## PSME1, Proteasome activator subunit 1 in Oryctolagus cuniculus [G1U8C4]

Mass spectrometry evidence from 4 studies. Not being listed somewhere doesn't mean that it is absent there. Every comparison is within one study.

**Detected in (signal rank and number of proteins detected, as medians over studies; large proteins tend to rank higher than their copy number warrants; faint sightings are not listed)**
heart left ventricle  rank 520 of 4300 (1 study)
seminal plasma  rank 220 of 460 (1 study)
liver  rank 460 of 800 (2 studies, 450 to 460)